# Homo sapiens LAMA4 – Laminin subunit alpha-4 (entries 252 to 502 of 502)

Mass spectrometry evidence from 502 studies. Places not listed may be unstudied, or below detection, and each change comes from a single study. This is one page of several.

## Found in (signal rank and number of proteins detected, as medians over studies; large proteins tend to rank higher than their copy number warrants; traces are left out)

hepatic stellate cells: no. 4500 of 6400 (1 study)
OECM-1 cells: no. 4600 of 6700 (1 study)
U2OS cells: no. 5300 of 8800 (2 studies, 4000 to 6700)
HEK293 cells: no. 5100 of 8100 (7 studies, 3200 to 6300)
kidney tubular epithelial cells: no. 5600 of 9200 (1 study)
PANC-1 cells: no. 5400 of 8600 (1 study)
SH-SY5Y cells: no. 5200 of 8000 (2 studies, 5000 to 5400)
Calu-3 cells: no. 5100 of 7400 (2 studies, 5000 to 5200)
articular chondrocytes: no. 5000 of 7200 (1 study)
SK-MEL-28 cells: no. 6500 of 11000 (1 study)
Flp-In T-REx 293 cells: no. 5800 of 8300 (1 study)
NCI-H660 cells: no. 6200 of 9500 (1 study)
MDA-MB-231 cells: no. 6300 of 9300 (2 studies, 6200 to 6300)
PC-3 cells: no. 6200 of 9000 (1 study)

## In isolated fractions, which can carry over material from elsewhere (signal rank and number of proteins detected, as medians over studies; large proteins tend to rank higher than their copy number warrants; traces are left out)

HEK293 cells, culture medium: no. 1 of 1300 (1 study)
cancer-associated fibroblasts, culture medium: no. 10 of 2300 (2 studies, 8 to 13)
mesenchymal stromal cells, extracellular vesicles: no. 21 of 2200 (1 study)
ASC52telo cells, extracellular vesicles: no. 29 of 3700 (1 study)
adipocytes, culture medium: no. 19 of 1600 (1 study)
breast fibroblasts, extracellular vesicles: no. 17 of 1100 (1 study)
cardiac progenitor cells, extracellular vesicles: no. 18 of 960 (2 studies, 7 to 29)
LN-229 cells, culture medium: no. 9 of 200 (1 study)
adipose-derived stem cells, culture medium: no. 22 of 700 (1 study)
dental pulp stem cells, culture medium: no. 45 of 2300 (1 study)
omentum, extracellular matrix: no. 29 of 730 (1 study)
RPE-1 cells, culture medium: no. 23 of 410 (1 study)
cerebral cortex, microvessels: no. 92 of 6100 (1 study)
placenta, extracellular matrix: no. 43 of 1100 (1 study)
lung cancer cell lines, culture medium: no. 88 of 4100 (1 study)
stem cells from human exfoliated deciduous teeth, culture medium: no. 64 of 2100 (1 study)
adipose-derived mesenchymal stromal cells, culture medium: no. 44 of 870 (4 studies, 15 to 75)
HUVEC, culture medium: no. 88 of 3100 (1 study)
RPE-1 cells, cell-derived extracellular matrix: no. 55 of 1200 (1 study)
HEK293T cells, extracellular vesicles: no. 75 of 2100 (3 studies, 75 to 140)
HEK293T cells, culture medium: no. 65 of 1600 (1 study)
glioblastoma cells, culture medium: no. 82 of 2300 (2 studies, 60 to 100)
AsPC-1 cells, culture medium: no. 63 of 1300 (1 study)
brain microvessels, microvessels: no. 71 of 1600 (1 study)
pancreatic stellate cells, culture medium: no. 83 of 2100 (1 study)
adipocytes, extracellular vesicles: no. 56 of 920 (1 study)
bone marrow mesenchymal stromal cells, culture medium: no. 62 of 1100 (2 studies, 57 to 67)
medulloblastoma cell lines, extracellular vesicles: no. 26 of 180 (1 study)
MRC-5 cells, extracellular vesicles: no. 59 of 860 (2 studies, 43 to 75)
HS-5 cells, culture medium: no. 93 of 1900 (1 study)
dermal fibroblasts, culture medium: no. 83 of 1500 (2 studies, 22 to 140)
colorectal cancer cell lines, culture medium: no. 140 of 4100 (1 study)
endothelial cells, extracellular vesicles: no. 73 of 1100 (1 study)
T98G cells, culture medium: no. 48 of 450 (1 study)
osteochondral explant culture medium, culture medium: no. 48 of 450 (1 study)
endometrial stromal cells, culture medium: no. 57 of 620 (1 study)
mesenchymal stem cells, culture medium: no. 72 of 950 (1 study)
MDA-MB-468 cells, culture medium: no. 120 of 2400 (1 study)
adipose-derived mesenchymal stem cells, culture medium: no. 40 of 270 (1 study)
hTERT-RPE1 cells, culture medium: no. 57 of 540 (1 study)
fibroblasts, culture medium: no. 76 of 970 (2 studies, 22 to 130)
lung fibroblasts, extracellular matrix: no. 73 of 850 (1 study)
PANC-1 cells, extracellular vesicles: no. 140 of 2500 (1 study)
pancreatic cancer cell lines, culture medium: no. 180 of 4100 (1 study)
PANC-1 cells, culture medium: no. 120 of 1600 (1 study)
lung, insoluble fraction: no. 110 of 1400 (1 study)
vascular smooth muscle cells, extracellular matrix: no. 65 of 480 (1 study)
iPSC-derived cardiomyocytes, culture medium: no. 120 of 1500 (1 study)
iPSC-derived astrocytes, culture medium: no. 180 of 3100 (1 study)
bone marrow mesenchymal stem cells, culture medium: no. 96 of 870 (1 study)
U251 cells, culture medium: no. 50 of 200 (1 study)
3D bone model, culture medium: no. 170 of 2300 (1 study)
brain microvascular endothelial cells, extracellular vesicles: no. 170 of 2200 (2 studies, 120 to 230)
skin, soluble ECM extract: no. 100 of 700 (1 study)
H2228 cells, culture medium: no. 160 of 1300 (1 study)
LN-18 cells, culture medium: no. 100 of 510 (1 study)
prefrontal cortex, extracellular matrix: no. 88 of 350 (1 study)
lung, extracellular matrix: no. 85 of 320 (1 study)
lung scaffold, decellularized extracellular matrix: no. 110 of 480 (1 study)
engineered vascular tissue, ECM-enriched extract (guanidine): no. 460 of 7800 (1 study)
breast adipose tissue, extracellular vesicles: no. 240 of 2300 (1 study)
amniotic mesenchymal stem cells, culture medium: no. 180 of 970 (1 study)
hippocampus, extracellular matrix: no. 130 of 500 (1 study)
blood vessel organoids, secretome: no. 130 of 510 (1 study)
cancer-associated myofibroblasts, culture medium: no. 190 of 1000 (1 study)
ascites, extracellular vesicles: no. 250 of 1600 (2 studies, 120 to 380)
iPSC-derived astrocytes, extracellular vesicles: no. 370 of 3600 (1 study)
iPSC-derived astrocytes, extracellular vesicles (Homo sapiens with JC polyomavirus): no. 420 of 3600 (1 study)
AC16 cells, extracellular vesicles: no. 320 of 2000 (1 study)
cerebrospinal fluid, extracellular vesicles: no. 260 of 1300 (1 study)
adipocytes, mitochondria: no. 330 of 2000 (1 study)
WI-26 fibroblasts, culture medium: no. 340 of 2000 (1 study)
HFFF-TERT fibroblasts, cell surface: no. 280 of 1200 (1 study)
vascular smooth muscle cells, extracellular vesicles: no. 390 of 2300 (2 studies, 15 to 770)
keratinocytes, culture medium: no. 290 of 1200 (1 study)
HCT116 cells, culture medium: no. 460 of 2400 (1 study)
HPDE cells, culture medium: no. 440 of 2000 (1 study)
lung, extracellular vesicles: no. 460 of 1800 (1 study)
fibroblasts, organelles (Homo sapiens with Murine respirovirus): no. 940 of 6700 (1 study)
fibroblasts, organelles: no. 960 of 6700 (1 study)
pancreatic ductal adenocarcinoma cells, secretome: no. 660 of 3100 (1 study)
engineered vascular tissue, soluble extract: no. 1100 of 8100 (1 study)
HUVEC, extracellular matrix deposit: no. 490 of 1700 (1 study)
LoVo cells, culture medium: no. 560 of 2100 (1 study)
pancreatic stellate cells, cell surface: no. 510 of 1800 (1 study)
metastatic melanoma tissue, extracellular vesicles: no. 1100 of 6000 (1 study)
iPSC-derived cardiac fibroblast matrix, decellularized extracellular matrix: no. 1300 of 5700 (1 study)
fibroblasts, nucleus (Homo sapiens with Murine respirovirus): no. 1400 of 6600 (1 study)
fibroblasts, nucleus: no. 1500 of 6600 (1 study)

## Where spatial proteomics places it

endoplasmic reticulum (UniProt gives secreted and extracellular space): MRC-5 cells, HFFF2 cells
plasma membrane: liver, SGBS adipocytes

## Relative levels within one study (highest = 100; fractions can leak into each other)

thyroid cancer cells 100, central nervous system cancer cell lines 83, skin cancer cell lines 35, pleura cancer cell lines 29, down to autonomic ganglia cancer cell lines 5
BT-549 cells 100, HCC1937 cells 78, HCC1187 cells 22, HCC1569 cells 21, down to LCC2 cells 14
MDA-MB-157 cells 100, SUM149PT cells 83, HCC38 cells 63, HCC1143 cells 33, down to T47D cells 25
HCC1599 cells 100, HCC1937 cells 69, BT-549 cells 60, SUM185PE cells 52, down to HCC2157 cells 45
foreskin fibroblasts 100, induced pluripotent stem cells 7, embryoid bodies 6
foreskin fibroblasts 100, embryoid bodies 40, embryonic stem cells 29
foreskin fibroblasts 100, embryoid bodies 26, embryonic stem cells 24
white adipose tissue 100, adipocytes 61, stromal vascular fraction 6
cancer-associated fibroblasts culture medium 100, colorectal cancer cell lines culture medium 15, lung cancer cell lines culture medium 14, pancreatic cancer cell lines culture medium 12
gastric tumor stroma 100, gastric tumor tissue immune cells 17, gastric tumor tissue 7
fractions of neural stem cells: cytosol 100, whole 84, nucleus 32

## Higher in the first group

human 1BR3-hTERT immortalized fibroblasts | 6 Gy irradiation (48 h) vs untreated, in PBRM1 knockout cells | 4.8× (n=2)
human ASC/TERT1 adipose-derived mesenchymal stem cells carrying an empty vector | osteogenic induction for 14 days vs growth medium (day 0), mock control cells | 8.6× (n=3)
human bone marrow-derived mesenchymal stromal cells expanded in culture | adipogenic differentiation (14 days) vs undifferentiated | 2.2× (n=5)
extracellular vesicles from conditioned medium of human bone marrow mesenchymal stromal cells vs extracellular vesicles prepared from unconditioned platelet lysate-supplemented culture medium | active MSC-EV preparations vs platelet lysate EV control | 6.9× (n=3)
human Calu-3 lung adenocarcinoma cells | ancestral SARS-CoV-2 (7 days) vs UV-inactivated ancestral virus | 1.3× (n=3)
human Calu-3 lung adenocarcinoma cells | alpha variant SARS-CoV-2 (7 days) vs not infected | 1.5× (n=3)
extracellular matrix purified from cultured human dermal fibroblasts with inducible shRNA, treated with sorbitol | doxycycline-induced anti-PRSS35 shRNA vs anti-PRSS35 shRNA without doxycycline (DMSO) | 3× (n=3)
adipocytes differentiated in culture from stromal vascular fraction cells of human subcutaneous adipose tissue | rosiglitazone vs solvent control | 2.3× (n=7)
embryoid bodies differentiated from human H9 embryonic stem cells vs human H9 embryonic stem cells | embryoid body differentiation vs undifferentiated stem cells | 1.4× (n=3)
human HCC827 lung adenocarcinoma cells | gefitinib-resistant HCC827/GR vs parental HCC827 | 1.5× (n=3)
human HFFF-TERT fibroblasts | MG132 (from 2 h after infection) vs no MG132, in vaccinia virus infection at 12 h | 1.4× (n=3)
NP-40-insoluble fraction of human IMR90 lung fibroblasts | replicative senescent vs proliferative | 4× (n=4)
NP-40-insoluble fraction of human IMR90 lung fibroblasts | replicative senescent vs proliferative, both ATP-supplemented | 3.7× (n=4)
NP-40-soluble fraction of human IMR90 lung fibroblasts | replicative senescent vs proliferative | 3.1× (n=4)
NP-40-soluble fraction of human IMR90 lung fibroblasts | replicative senescent vs proliferative, both ATP-supplemented | 3.4× (n=4)
total lysate of human IMR90 lung fibroblasts | replicative senescent vs proliferative | 3.9× (n=4)
proliferative early-passage human IMR90 lung fibroblasts | DMAG-17 (3 days) vs untreated | 1.6× (n=3)
human IMR90 lung fibroblasts | replicative senescent vs proliferative cells | 2.1× (n=4)
human IMR90 lung fibroblasts | replicative senescence vs proliferative cells | 2.1× (n=4)
human IMR90 lung fibroblasts | replicative senescence vs proliferative | 1.9× (n=4)
human hiPSC-derived Ngn2-induced neurons vs human hiPSCs | Ngn2-induced neurons (18 days) vs hiPSCs | 8.5× (n=2)
infrarenal abdominal aorta tissue from human adults | aneurysm tissue without thrombus vs control aorta | 6.2× (n=5)
human iPSC-derived cardiomyocytes | day 60 vs day 5 of maturation, wild type | 17× (n=3)
human JMSU1 bladder cancer cells | erdafitinib-resistant vs parental | 1.6× (n=3)
human K029A melanoma cells | pitavastatin (24 h) vs DMSO, in BRAF-inhibitor resistant cells | 2.7× (n=3)
human K029A melanoma cells | chronic BRAF-inhibitor resistant vs parental, both DMSO-treated | 5.1× (n=3)
chronically BRAF-inhibitor adapted human K029A melanoma cells | pitavastatin (24 h) vs DMSO, in LacZ-expressing cells | 1.7× (n=3)
immortalized human KM155C25 skeletal muscle satellite cells | differentiation day 1 (24 h) vs proliferating myoblasts (day -1) | 1.9× (n=3)
immortalized human KM155C25 skeletal muscle satellite cells | differentiation day 2 (48 h) vs proliferating myoblasts (day -1) | 2.3× (n=3)
immortalized human KM155C25 skeletal muscle satellite cells | differentiation day 3 (72 h) vs proliferating myoblasts (day -1) | 4.4× (n=3)
immortalized human KM155C25 skeletal muscle satellite cells | differentiation day 4 (96 h) vs proliferating myoblasts (day -1) | 4.9× (n=3)
liver tissue from patients with hepatocellular carcinoma | hepatocellular carcinoma tumor vs adjacent non-tumor tissue | 8.6× (n=124)
liver tissue of hepatocellular carcinoma patients | hepatocellular carcinoma tumor vs matched adjacent non-tumor tissue | 8.4× (n=8)
formalin-fixed paraffin-embedded liver tissue from patients with hepatocellular carcinoma | lymphocyte-rich hepatocellular carcinoma vs adjacent normal tissue | 2.1× (n=13)
RIPA-soluble protein fraction of human liver tissue | severe alcohol-related hepatitis vs healthy liver | 2.7× (n=11)
RIPA-soluble protein fraction of human liver tissue | severe alcohol-related hepatitis vs alcohol-related cirrhosis | 1.9× (n=12)
human LX2 hepatic stellate cells | 25% cell-free amniotic fluid vs serum-free medium alone | 1.8× (n=3)
human MDA-MB-468 breast cancer cells | CD44 siRNA knockdown vs control | 1.4× (n=3)
primary human myotubes differentiated in culture from skeletal muscle myoblasts in serum-free medium | IGF1 supplementation vs none, day 10 of differentiation | 1.7× (n=4)
primary human myotubes differentiated in culture from skeletal muscle myoblasts in serum-free medium | day 10 vs day 1 of differentiation, with IGF1 | 4.7× (n=4)
human OMM2.5 uveal melanoma cells expressing Cas9 with a doxycycline-inducible CDS2 sgRNA | doxycycline-induced CDS2 knockout vs DMSO vehicle | 1.5× (n=3)
laser-microdissected cells from formalin-fixed prostate tissue of a patient with signet ring cell carcinoma | signet ring carcinoma cells vs non-cancerous epithelial cells | 2.4× (n=3)
human ReNcell neural stem cells differentiated into neurons | day 3 vs day 0 of neuronal induction, 3D culture | 1.7× (n=2)
human induced pluripotent stem cell-derived retinal pigment epithelium monolayers | 48 h after enzymatic dissociation vs undissociated monolayer | 1.6× (n=3)
human RPE1 cells arrested in G1 with palbociclib | palbociclib alone (enlarged) vs palbociclib plus Torin1 for 6 days | 1.3× (n=3)
human RPE1 cells arrested in G1 with palbociclib | enlarged cells vs contact-inhibited cells, both in palbociclib for 6 days | 1.3× (n=3)
full-thickness skin biopsies from leg wounds of healthy older adults | 2 days after wounding vs 1 day after wounding | 1.5× (n=14)
formalin-fixed paraffin-embedded soft tissue sarcoma tumours from patients | leiomyosarcoma vs undifferentiated pleomorphic sarcoma | 1.9× (n=10)
formalin-fixed paraffin-embedded testis biopsies from men with azoospermia | hypospermatogenesis vs obstructive azoospermia with normal spermatogenesis | 1.6× (n=9)
formalin-fixed paraffin-embedded testis biopsies from men with azoospermia | Sertoli cell only syndrome vs obstructive azoospermia with normal spermatogenesis | 3× (n=9)
urine of adult people | CKD stage 3 vs healthy controls | quantified only in CKD stage 3 (n=6)
urine of adult people | CKD stage 5 vs healthy controls | quantified only in CKD stage 5 (n=6)
human WI-38 fibroblast cells | aging vs control | 3.4×

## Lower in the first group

human A375 melanoma cells | riboflavin-deficient vs 1 µM riboflavin medium, 96 h | 1.5× (n=5)
human A375 melanoma cells | riboflavin-deficient vs 1 µM riboflavin medium, 144 h | 1.5× (n=5)
human A375 melanoma cells | CR-1-31-B (10 nM, 36 h) vs DMSO | 3× (n=4)
adrenal gland tissue from children | adrenocortical tumour vs normal adrenal tissue | 1.6× (n=32)
concentrated conditioned medium of human bone marrow-derived multipotent stromal cells cultured in serum-free medium | CHIR99021 vs untreated | 1.6× (n=4)
concentrated conditioned medium of human bone marrow-derived multipotent stromal cells cultured in serum-free medium | CHIR99021 plus IFN-gamma vs untreated | 1.8× (n=4)
concentrated conditioned medium of human bone marrow-derived multipotent stromal cells cultured in serum-free medium | CHIR99021 plus IFN-gamma vs IFN-gamma alone | 1.6× (n=4)
surgically resected breast tissue from patients with triple-negative breast cancer | triple-negative breast tumor vs matched adjacent non-tumor tissue | 5.2× (n=9)
human Calu-3 cells | SARS-CoV-2 infection (24 h) vs mock | 2× (n=3)
formalin-fixed paraffin-embedded tissue from colorectal cancer patients | primary colorectal cancer tumour vs normal colon tissue | 2.8× (n=16)
conditioned basal media from primary human coronary artery smooth muscle cells | wild-type anastellin (30 µM, 24 h) vs untreated | 5.7× (n=3)
conditioned basal media from primary human coronary artery smooth muscle cells | L37AY40A mutant anastellin (30 µM, 24 h) vs untreated | 1.6× (n=3)
secreted proteins in serum-free culture supernatant of primary human dermal fibroblasts | P2 + P5 peptides vs untreated | 4.7× (n=3)
human gingival fibroblasts cultured in vitro | HSV-1 infection 36 h vs 0 h | 1.6× (n=3)
human HEK293 cells | BI03058451 (1 µM, 24 h) vs DMSO | 1.4× (n=3)
human HEK293 cells | cycloheximide (100 µg/ml, 24 h) vs DMSO | 1.5× (n=3)
human HEK293 cells | CC-885 (1 µM, 24 h) vs DMSO | 1.5× (n=3)
human HEK293 wild-type cells | hypoxia (1% O2, 1 week) vs normoxia (21% O2) | 3.7× (n=3)
human HEK cells with inducible His-tagged AFG3L2 | doxycycline-induced AFG3L2 E408Q vs uninduced (DMSO) | 1.6× (n=5)
human HEK cells with inducible His-tagged SPG7 | doxycycline-induced SPG7 E409Q vs uninduced (DMSO) | 2.7× (n=5)
human HEK293T cells | MLN4924 (2 µM, 24 h) vs DMSO | 2.7× (n=3)
human HFF-1 foreskin fibroblasts | HCMV infection (72 h) vs mock, in ZAP knockout cells | 1.9× (n=4)
human HFFF-TERT fibroblasts | vaccinia virus 12 h vs 18 h mock | 1.6× (n=3)
human HFFF-TERT fibroblasts | vaccinia virus 18 h vs 18 h mock | 1.7× (n=3)
human Huh7 hepatoma cells | MERS-CoV infection (24 h) vs mock | 1.4× (n=3)
human Huh7 cells | 10 µM DUBTAC A1 (48 h) vs DMSO | 1.8× (n=3)
human induced pluripotent stem cells 201B7 vs human dermal fibroblasts HDF1388 in culture | iPSC 201B7 vs parental dermal fibroblasts | quantified only in Fibroblasts (n=3)
small extracellular vesicles from the supernatant of human iPSC-derived astrocytes | TNFα and IL-1β stimulation (14 days) vs unstimulated | 2.1× (n=5)
human K029A melanoma cells | pitavastatin plus GGPP vs pitavastatin alone, in BRAF-inhibitor resistant cells | 2.7× (n=3)
fresh-frozen tumour tissue from patients with liver or bile duct cancers | hepatocellular carcinoma vs intrahepatic cholangiocarcinoma on normal liver | 2.3× (n=6)
surgically resected lung tissue from lung adenocarcinoma patients | lung adenocarcinoma vs matched adjacent normal lung | 3.1× (n=22)
lung tissue of non-small cell lung cancer patients | lung tumor vs normal tumor-adjacent tissue | 2.1× (n=25)
conditioned medium of human LX-2 hepatic stellate cell line | TGF-β1 vs untreated | 1.5× (n=4)
human MD55A3 melanoma cells | IFNγ (250 U/ml, 48 h) vs untreated | 30× (n=2)
WHO grade I meningioma tumour tissue from patients | formalin-fixed paraffin-embedded vs fresh frozen preservation | 1.9× (n=8)
human NCI-H1944 lung adenocarcinoma cells | IFN-γ (24 h) vs no IFN-γ, both with PTP4A1 siRNA | 1.3× (n=3)
human PANC-1 pancreatic cancer cells | RMC-7977 (168 h) vs DMSO | 1.8× (n=3)
formalin-fixed paraffin-embedded pancreas tissue from people | acinar cell carcinoma vs normal | 2.2× (n=9)
conditioned medium of human pancreatic stellate cells | SHP099 vs DMSO | 1.9× (n=3)
human ReNcell neural stem cells differentiated into neurons | day 3 vs day 0 of neuronal induction, 2D culture | 1.9× (n=2)
in vitro differentiated human SGBS adipocytes | 10 µM TBBPA vs DMSO (8 days) | 2× (n=4)
sonicate fluid from arthroplasty components removed at revision surgery from people | periprosthetic joint infection vs non-infectious arthroplasty failure | 3.4× (n=24)
human umbilical vein endothelial cells (HUVEC) cultured under flow or static conditions | laminar shear stress vs static | 1.6× (n=4)
human umbilical vein endothelial cells (HUVEC) cultured under flow or static conditions | laminar vs oscillatory shear stress | 1.5× (n=4)
human UM-Chor1 chordoma cells expressing Cas9 | TBXT-inhibiting DARPin D4 vs control DARPin E3_5, both with non-targeting sgRNA | 1.5× (n=3)
urine of adult people | CKD stage 5 vs CKD stage 1 | 3.4× (n=9)
tissue-engineered human veins | reconditioning with whole blood vs decellularized | 1.4× (n=15)

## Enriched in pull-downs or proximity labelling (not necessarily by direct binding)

newly synthesized proteins enriched by click chemistry from culture medium of human A375 melanoma cells | AHA-labeled newly synthesized protein enrichment vs methionine-only negative control, both untreated | quantified only in AHA control (n=4)
StcE E447D mucin pull-downs from human Capan-2 pancreatic cancer cell lysate vs human Capan-2 pancreatic cancer cell lysate | StcE E447D pull-down vs unenriched lysate | 1000× (n=3)
cell surface of human 293T cells | biotinylated glycoproteins vs non-biotinylated background, parental cells | 34× (n=4)
streptavidin pull-downs from human HEK293T (Flp-In T-REx 293) cells with tetracycline-induced expression of the biotin ligase BirA*, grown with biotin | PSMA4-BirA* pull-down vs BirA* alone | 2.9× (n=4)

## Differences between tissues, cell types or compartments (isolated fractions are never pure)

Homo sapiens extracellular vesicles | adipocyte-fraction EVs vs stromal vascular fraction EVs | 17× higher (n=11)
Homo sapiens | primary adipocytes vs stromal vascular fraction | 9.7× higher (n=7)
Homo sapiens culture medium | amniotic mesenchymal stem cell medium vs amniotic epithelial cell medium | quantified only in hAMSC medium (n=3)
Homo sapiens ascites | EV-rich SEC fraction vs bulk protein SEC fraction | 34× higher (n=12)
Homo sapiens culture medium | CAF secretome vs colorectal cancer cell secretome | 4.1× higher (n=9)
Homo sapiens | cancer-associated fibroblasts vs cancer cell lines | 59× higher (n=3)
Homo sapiens cardiac progenitor cells extracellular vesicles | P1 subpopulation vs unfractionated bulk sEVs | 150× lower (n=4)
Homo sapiens cardiac progenitor cells extracellular vesicles | P2 subpopulation vs unfractionated bulk sEVs | 3× higher (n=4)
Homo sapiens cardiac progenitor cells extracellular vesicles | P3 subpopulation vs unfractionated bulk sEVs | 1.5× higher (n=4)
small extracellular vesicles from human cardiac progenitor cell cultures, SEC-separated | P1 vs P2 subpopulation | 410× lower (n=4)
small extracellular vesicles from human cardiac progenitor cell cultures, SEC-separated | P3 vs P2 subpopulation | 1.9× lower (n=4)
cortical brain tissue of healthy adult humans | isolated cerebral vessels vs bulk cortical tissue | 33× higher (n=4)
Homo sapiens cerebrospinal fluid | extracellular vesicles vs input CSF | 18× higher (n=2, technical repeats)
laser-capture microdissected formalin-fixed lung tissue from humans | fibroblastic foci vs IPF alveoli | 7.2× higher (n=12)
Homo sapiens | fibroblasts vs iPSCs | 14× higher (n=3)
Homo sapiens | foreskin fibroblasts vs H9 embryonic stem cells | 3.5× higher (n=3)
Homo sapiens | foreskin fibroblasts vs HS980 embryonic stem cells | 4.1× higher (n=3)
Homo sapiens | tumor cell regions vs cancer-associated fibroblast regions | 15× lower (n=3)
Homo sapiens | immortalized HCMEC/D3 cells vs primary HBMVEC | 3.1× lower (n=3)
Homo sapiens | HUVECs vs iPSCs | 3× higher (n=3)
laser-microdissected formalin-fixed paraffin-embedded lung sections from people with idiopathic pulmonary fibrosis | blood vessels vs alveoli | 5.6× higher (n=3)
serum-free conditioned medium of human MRC5 lung fibroblasts | extracellular vesicle fraction vs soluble factor fraction | 14× higher (n=5)
human neural stem cells | nucleus vs whole cell input | 2.5× lower (n=4)
human neural stem cells | nucleus vs cytosol | 2.9× lower (n=4)
Homo sapiens | stroma vs tumor epithelium | 5.2× higher (n=15)
Homo sapiens | tumor cell compartment vs stroma compartment, primary tumor | 9.6× lower (n=12)
Homo sapiens trophectoderm stem cells | extracellular vesicles vs whole cell lysate | 13× higher (n=6)
Homo sapiens | whole adipose tissue vs stromal vascular fraction | 15× higher (n=7)

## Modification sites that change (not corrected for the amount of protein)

S951 phosphorylation (Q16363): human cardiac myocytes (HCM) in culture | 10% serum (10 min) vs untreated | 74× lower (n=4)
S954 phosphorylation (Q16363): human RPE-1 retinal pigment epithelial cells | DYRK1A(WT)-SFB overexpression vs parental | 3.8× higher (n=4)
S954 phosphorylation (Q16363): human RPE-1 retinal pigment epithelial cells | kinase-dead DYRK1A(K188R)-SFB vs wild-type DYRK1A-SFB overexpression | 2.3× lower (n=4)